PNMA8B, Paraneoplastic antigen-like protein 8B, Homo sapiens [Q9ULN7]

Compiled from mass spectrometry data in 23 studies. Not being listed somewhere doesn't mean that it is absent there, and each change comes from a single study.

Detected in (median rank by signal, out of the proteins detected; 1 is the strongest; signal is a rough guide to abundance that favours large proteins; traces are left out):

perirhinal cortex; no. 570 of 4900 (1 study)
CA1 region of hippocampus; no. 1500 of 5300 (1 study)
skeletal muscle; no. 1800 of 5100 (1 study)
entorhinal cortex; no. 1800 of 4800 (1 study)
hippocampus; no. 1900 of 4700 (2 studies, 970 to 2800)
substantia nigra; no. 2000 of 5200 (1 study)
prefrontal cortex; no. 2900 of 8500 (1 study)
dentate gyrus; no. 2500 of 4900 (1 study)
temporal lobe; no. 2400 of 3800 (1 study)
Purkinje cells; no. 2300 of 3400 (1 study)
parietal cortex; no. 2500 of 3700 (1 study)
adrenal gland; no. 3500 of 6900 (2 studies, 3300 to 3800)
iPSC-derived cardiomyocytes; no. 3800 of 6000 (1 study)
cerebral cortex; no. 3700 of 5600 (3 studies, 3400 to 3800)
MAST109 cells; no. 5000 of 8700 (1 study)
medulloblastoma; no. 4900 of 8200 (1 study)
medulloblastoma tumor; no. 5000 of 8300 (1 study)
Mast97 cells; no. 5200 of 8700 (1 study)
white matter; no. 4700 of 6900 (1 study)

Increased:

day 4 of differentiation vs day 0 iPSCs [human Ff-I01 iPSCs differentiated into hepatocyte-like cells in 2D culture]: 2-fold (n=2)
day 7 of differentiation vs day 0 iPSCs [human Ff-I01 iPSCs differentiated into hepatocyte-like cells in 2D culture]: 3.2-fold (n=3)
day 9 of differentiation vs day 0 iPSCs [human Ff-I01 iPSCs differentiated into hepatocyte-like cells in 2D culture]: 1.8-fold (n=3)
day 3 vs day 0 of neuronal induction, 2D culture [human ReNcell neural stem cells differentiated into neurons]: 1.5-fold (n=2)
day 8 vs day 0 of neuronal induction, 2D culture [human ReNcell neural stem cells differentiated into neurons]: 1.6-fold (n=2)
day 8 vs day 0 of neuronal induction, 3D culture [human ReNcell neural stem cells differentiated into neurons]: 1.6-fold (n=2)

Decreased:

embryoid body differentiation vs undifferentiated stem cells [embryoid bodies differentiated from human HS980 embryonic stem cells vs human HS980 embryonic stem cells]: 1.4-fold (n=3)
day 1 vs day 0 of neuronal differentiation [H9 human embryonic stem cells differentiating into induced neurons by NGN2 induction]: 1.7-fold (n=2)
day 8 vs day 0 of neuronal differentiation [H9 human embryonic stem cells differentiating into induced neurons by NGN2 induction]: 1.4-fold (n=2)
H1N1 (MOI 5, 48 h) vs mock infection [human iPSC-derived (KOLF2.1J) neurons differentiated for 21 days]: 2.9-fold (n=3)
H1N1 (MOI 5, 5 days) vs mock infection [human iPSC-derived (KOLF2.1J) neurons differentiated for 21 days]: 2.5-fold (n=3)
HSV-1 (MOI 0.1, 5 days) vs mock infection [human iPSC-derived (KOLF2.1J) neurons differentiated for 21 days]: 2.2-fold (n=3)
differentiation for 10 days vs undifferentiated, wild type [human SH-SY5Y neuroblastoma cells]: 1.9-fold (n=3)